## Flavobacterium johnsoniae Large ribosomal subunit protein uL11 (rplK)

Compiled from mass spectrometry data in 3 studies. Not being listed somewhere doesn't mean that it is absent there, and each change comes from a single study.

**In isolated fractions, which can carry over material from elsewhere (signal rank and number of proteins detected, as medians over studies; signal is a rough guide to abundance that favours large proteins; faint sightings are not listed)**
* cultured cells, 50S ribosomal subunits: #6 of 80 (1 study)
* cultured cells, membranes: #31 of 1600 (1 study)
* cultured cells, 70S ribosomes: #9 of 81 (1 study)
* cultured cells, outer membrane: #270 of 1800 (1 study)